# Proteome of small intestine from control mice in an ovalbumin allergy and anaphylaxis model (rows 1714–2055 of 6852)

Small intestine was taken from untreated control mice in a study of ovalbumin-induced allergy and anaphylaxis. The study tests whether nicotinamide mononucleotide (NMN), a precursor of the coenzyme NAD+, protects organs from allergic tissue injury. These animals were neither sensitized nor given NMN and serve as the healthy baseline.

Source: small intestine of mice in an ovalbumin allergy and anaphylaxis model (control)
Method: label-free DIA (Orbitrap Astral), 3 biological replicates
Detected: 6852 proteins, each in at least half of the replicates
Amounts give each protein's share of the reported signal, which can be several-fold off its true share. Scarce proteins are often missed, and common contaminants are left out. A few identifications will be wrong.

| Rank | Gene | Share (ppm) |
| --- | --- | --- |
| 1714 | Lrp1 | 94 |
| 1715 | Psmd4 | 94 |
| 1716 | Rala | 94 |
| 1717 | Ptges2 | 94 |
| 1718 | Apmap | 94 |
| 1719 | Snx5 | 94 |
| 1720 | Cab39 | 94 |
| 1721 | Ano6 | 94 |
| 1722 | Ap4e1 | 94 |
| 1723 | Plg | 94 |
| 1724 | Lrrc1 | 94 |
| 1725 | Tsc22d1 | 94 |
| 1726 | Cnn2 | 94 |
| 1727 | Tmem254 | 94 |
| 1728 | Diablo | 93 |
| 1729 | Cgn | 93 |
| 1730 | Ca13 | 93 |
| 1731 | As3mt | 93 |
| 1732 | Cyp2b10 | 93 |
| 1733 | Srprb | 93 |
| 1734 | Slc7a8 | 93 |
| 1735 | Slc5a4b | 93 |
| 1736 | Nhlrc2 | 93 |
| 1737 | Tjp1 | 93 |
| 1738 | Wdr82 | 93 |
| 1739 | Nmt1 | 93 |
| 1740 | Ykt6 | 93 |
| 1741 | Nedd4 | 93 |
| 1742 | Cxadr | 93 |
| 1743 | Tmem120a | 93 |
| 1744 | Ncstn | 93 |
| 1745 | Gfm1 | 93 |
| 1746 | Mrps10 | 93 |
| 1747 | Stk24 | 93 |
| 1748 | Eif2a | 93 |
| 1749 | Pafah1b2 | 92 |
| 1750 | Lsm2 | 92 |
| 1751 | Dhrs7 | 92 |
| 1752 | Pfdn6 | 92 |
| 1753 | Lamb2 | 92 |
| 1754 | Fam50a | 92 |
| 1755 | Cpox | 92 |
| 1756 | Ppm1b | 92 |
| 1757 | Hnrnpa0 | 92 |
| 1758 | Acot2 | 92 |
| 1759 | Crot | 92 |
| 1760 | Cygb | 92 |
| 1761 | Ruvbl2 | 92 |
| 1762 | Rhot2 | 92 |
| 1763 | Idi1 | 92 |
| 1764 | Fam3d | 92 |
| 1765 | Lin7c | 92 |
| 1766 | Mrpl9 | 92 |
| 1767 | Lrba | 92 |
| 1768 | Anks4b | 92 |
| 1769 | Chchd3 | 92 |
| 1770 | B4galnt1 | 92 |
| 1771 | Sptlc2 | 91 |
| 1772 | Entpd1 | 91 |
| 1773 | Pdia5 | 91 |
| 1774 | S100a13 | 91 |
| 1775 | Srm | 91 |
| 1776 | Mrpl37 | 91 |
| 1777 | Cfh | 91 |
| 1778 | Nudt5 | 91 |
| 1779 | Gar1 | 91 |
| 1780 | Tmem43 | 91 |
| 1781 | Metap1 | 91 |
| 1782 | Chchd7 | 91 |
| 1783 | Serbp1 | 91 |
| 1784 | Timm9 | 91 |
| 1785 | Cyp51a1 | 91 |
| 1786 | Fut8 | 91 |
| 1787 | Ralb | 90 |
| 1788 | Scrn2 | 90 |
| 1789 | Septin4 | 90 |
| 1790 | Vbp1 | 90 |
| 1791 | Sgf29 | 90 |
| 1792 | Pcsk5 | 90 |
| 1793 | Isoc2a | 90 |
| 1794 | Gne | 90 |
| 1795 | Col14a1 | 90 |
| 1796 | Ptpn6 | 90 |
| 1797 | Eif5 | 90 |
| 1798 | Kif2a | 90 |
| 1799 | Cyrib | 90 |
| 1800 | Ctsh | 89 |
| 1801 | Polr2a | 89 |
| 1802 | Eif3m | 89 |
| 1803 | B2m | 89 |
| 1804 | Pmvk | 89 |
| 1805 | Nucb2 | 89 |
| 1806 | Dag1 | 89 |
| 1807 | Mzb1 | 89 |
| 1808 | Abcf2 | 89 |
| 1809 | Cbx5 | 89 |
| 1810 | Slc43a2 | 89 |
| 1811 | Arhgef7 | 89 |
| 1812 | Nup62 | 89 |
| 1813 | Map3k20 | 88 |
| 1814 | Spast | 88 |
| 1815 | Mocs1 | 88 |
| 1816 | Tap2 | 88 |
| 1817 | Atp6v1g1 | 88 |
| 1818 | Ndufb1 | 88 |
| 1819 | Ggact | 88 |
| 1820 | Ranbp10 | 88 |
| 1821 | Serping1 | 88 |
| 1822 | H2-T3 | 88 |
| 1823 | Arhgef1 | 88 |
| 1824 | Mrpl19 | 88 |
| 1825 | Tram1 | 88 |
| 1826 | Dnm1 | 88 |
| 1827 | Dnm3 | 88 |
| 1828 | Tapbp | 88 |
| 1829 | Rab21 | 88 |
| 1830 | Nploc4 | 88 |
| 1831 | Atp13a1 | 87 |
| 1832 | Strn | 87 |
| 1833 | Rab8a | 87 |
| 1834 | Osbp | 87 |
| 1835 | Mars1 | 87 |
| 1836 | Acadsb | 87 |
| 1837 | Spint1 | 87 |
| 1838 | Tanc1 | 87 |
| 1839 | Coa3 | 87 |
| 1840 | Plvap | 87 |
| 1841 | Cluh | 87 |
| 1842 | Cyp2c70 | 87 |
| 1843 | Chmp1b1 | 87 |
| 1844 | Tpp1 | 87 |
| 1845 | Tmem214 | 87 |
| 1846 | Acyp1 | 87 |
| 1847 | Ctbp1 | 87 |
| 1848 | Treh | 87 |
| 1849 | Naga | 87 |
| 1850 | Wdr73 | 87 |
| 1851 | Tmed3 | 87 |
| 1852 | Brk1 | 87 |
| 1853 | Mad2l1 | 87 |
| 1854 | Naaa | 86 |
| 1855 | Hcfc1 | 86 |
| 1856 | Unc13b | 86 |
| 1857 | Psmd8 | 86 |
| 1858 | Ank2 | 86 |
| 1859 | Xrn2 | 86 |
| 1860 | Dnajc8 | 86 |
| 1861 | Grhpr | 86 |
| 1862 | Apoa2 | 86 |
| 1863 | Ptprc | 86 |
| 1864 | Ilf3 | 86 |
| 1865 | Pura | 86 |
| 1866 | Pds5a | 86 |
| 1867 | Sf3b2 | 86 |
| 1868 | Farsa | 86 |
| 1869 | Ctsa | 86 |
| 1870 | Atad3a | 85 |
| 1871 | Timm8a1 | 85 |
| 1872 | Dynlrb1 | 85 |
| 1873 | Myo18a | 85 |
| 1874 | Vapb | 85 |
| 1875 | Lims1 | 85 |
| 1876 | Emc7 | 85 |
| 1877 | Lmf2 | 85 |
| 1878 | Setd3 | 85 |
| 1879 | Hmga1 | 85 |
| 1880 | Mcm5 | 85 |
| 1881 | Enpp1 | 85 |
| 1882 | Clic4 | 85 |
| 1883 | Ptgfrn | 85 |
| 1884 | Nckap1 | 85 |
| 1885 | Dlg1 | 85 |
| 1886 | Gnpnat1 | 85 |
| 1887 | Mrps5 | 85 |
| 1888 | Niban1 | 85 |
| 1889 | Ppp1cc | 85 |
| 1890 | Ubqln1 | 85 |
| 1891 | Afg3l2 | 85 |
| 1892 | Exoc7 | 85 |
| 1893 | Sema4b | 85 |
| 1894 | Cdc37 | 85 |
| 1895 | Prkcd | 84 |
| 1896 | Nxf1 | 84 |
| 1897 | Ifitm3 | 84 |
| 1898 | Mpc1 | 84 |
| 1899 | Klk1 | 84 |
| 1900 | Hmgcl | 84 |
| 1901 | Gcdh | 84 |
| 1902 | Sdf2l1 | 84 |
| 1903 | Pm20d1 | 84 |
| 1904 | Nasp | 84 |
| 1905 | Eloc | 84 |
| 1906 | H2-Aa | 84 |
| 1907 | Uchl1 | 84 |
| 1908 | Txndc12 | 84 |
| 1909 | Timm10 | 84 |
| 1910 | Surf1 | 83 |
| 1911 | Hpgd | 83 |
| 1912 | Mvd | 83 |
| 1913 | Dctn6 | 83 |
| 1914 | Hmox2 | 83 |
| 1915 | Mpp4 | 83 |
| 1916 | Lgals3bp | 83 |
| 1917 | Mrpl17 | 83 |
| 1918 | Dnajc3 | 83 |
| 1919 | Plbd1 | 83 |
| 1920 | Pgm1 | 83 |
| 1921 | Smc1a | 83 |
| 1922 | Itpr3 | 83 |
| 1923 | Mmp7 | 83 |
| 1924 | Susd2 | 82 |
| 1925 | Kdelr1 | 82 |
| 1926 | Gphn | 82 |
| 1927 | Ap2s1 | 82 |
| 1928 | Hnrnpdl | 82 |
| 1929 | Cd9 | 82 |
| 1930 | Supt4h1a/Supt4h1b | 82 |
| 1931 | Cops3 | 82 |
| 1932 | Sar1a | 82 |
| 1933 | Zzef1 | 82 |
| 1934 | Cavin2 | 82 |
| 1935 | Hccs | 82 |
| 1936 | Cad | 82 |
| 1937 | Tcea1 | 82 |
| 1938 | Sephs2 | 82 |
| 1939 | Egfr | 82 |
| 1940 | Esyt1 | 82 |
| 1941 | Bcam | 82 |
| 1942 | Eif1 | 82 |
| 1943 | Myof | 81 |
| 1944 | Gmps | 81 |
| 1945 | Lgmn | 81 |
| 1946 | Upf1 | 81 |
| 1947 | Aldh6a1 | 81 |
| 1948 | Sec22b | 81 |
| 1949 | Tmem167a | 81 |
| 1950 | Kank2 | 81 |
| 1951 | Ppp2r2a | 81 |
| 1952 | Slirp | 81 |
| 1953 | Nqo2 | 81 |
| 1954 | Acat2 | 81 |
| 1955 | Aldh5a1 | 81 |
| 1956 | Dync1i2 | 81 |
| 1957 | Col18a1 | 81 |
| 1958 | Ltn1 | 81 |
| 1959 | Nup98 | 81 |
| 1960 | Snx1 | 81 |
| 1961 | Cd36 | 80 |
| 1962 | Gzmb | 80 |
| 1963 | Xpnpep2 | 80 |
| 1964 | Khsrp | 80 |
| 1965 | Mrps17 | 80 |
| 1966 | Lactb2 | 80 |
| 1967 | Raver1 | 80 |
| 1968 | Sorbs1 | 80 |
| 1969 | Vta1 | 80 |
| 1970 | Alg5 | 80 |
| 1971 | Nptn | 80 |
| 1972 | Cyp3a25 | 80 |
| 1973 | Mlycd | 80 |
| 1974 | Plcd1 | 80 |
| 1975 | Fbp1 | 80 |
| 1976 | Tjp2 | 80 |
| 1977 | Lama4 | 80 |
| 1978 | Stard10 | 80 |
| 1979 | Ncln | 80 |
| 1980 | Cant1 | 79 |
| 1981 | Arpin | 79 |
| 1982 | Lsm7 | 79 |
| 1983 | Ccdc47 | 79 |
| 1984 | Aldh4a1 | 79 |
| 1985 | Pcyt2 | 79 |
| 1986 | Mesd | 79 |
| 1987 | Add1 | 79 |
| 1988 | Snrpb2 | 79 |
| 1989 | Myg1 | 79 |
| 1990 | Nit1 | 79 |
| 1991 | Kdsr | 79 |
| 1992 | Asph | 79 |
| 1993 | Hmgb3 | 79 |
| 1994 | Gng5 | 79 |
| 1995 | Vps16 | 79 |
| 1996 | Prkg1 | 78 |
| 1997 | Tmco1 | 78 |
| 1998 | Smu1 | 78 |
| 1999 | Tpd52l2 | 78 |
| 2000 | Nlrp6 | 78 |
| 2001 | App | 78 |
| 2002 | Ptcd3 | 78 |
| 2003 | Dyrk1a | 78 |
| 2004 | Mrps6 | 78 |
| 2005 | Ddx39a | 78 |
| 2006 | Enoph1 | 78 |
| 2007 | Mycbp | 78 |
| 2008 | Crkl | 78 |
| 2009 | Ccar1 | 78 |
| 2010 | Comtd1 | 78 |
| 2011 | Ilf2 | 78 |
| 2012 | Pkp3 | 78 |
| 2013 | Serpinb6 | 78 |
| 2014 | Fcsk | 78 |
| 2015 | Trmu | 78 |
| 2016 | Glrx5 | 78 |
| 2017 | Qsox1 | 78 |
| 2018 | Akr1c18 | 78 |
| 2019 | Ncam2 | 77 |
| 2020 | Ppp1r7 | 77 |
| 2021 | Prkca | 77 |
| 2022 | Lmcd1 | 77 |
| 2023 | Cops6 | 77 |
| 2024 | Copz2 | 77 |
| 2025 | Nif3l1 | 77 |
| 2026 | Ddah2 | 77 |
| 2027 | Lhpp | 77 |
| 2028 | Dnm1l | 77 |
| 2029 | Nhp2 | 77 |
| 2030 | Rdh7 | 77 |
| 2031 | Cyp2c55 | 77 |
| 2032 | Fam98b | 76 |
| 2033 | Naxd | 76 |
| 2034 | Hsd17b2 | 76 |
| 2035 | Lnpep | 76 |
| 2036 | Pmpca | 76 |
| 2037 | Phpt1 | 76 |
| 2038 | Itga5 | 76 |
| 2039 | Stambp | 76 |
| 2040 | Ppa2 | 76 |
| 2041 | Srp14 | 76 |
| 2042 | Mcm7 | 76 |
| 2043 | Agk | 76 |
| 2044 | Gna13 | 76 |
| 2045 | Eno3 | 76 |
| 2046 | Hpcal1 | 76 |
| 2047 | Sf3b5 | 76 |
| 2048 | Snx12 | 76 |
| 2049 | Xpo4 | 76 |
| 2050 | Necap1 | 76 |
| 2051 | Ighm | 76 |
| 2052 | Pak1 | 76 |
| 2053 | Ubl3 | 76 |
| 2054 | Adam10 | 76 |
| 2055 | Ubxn2b | 76 |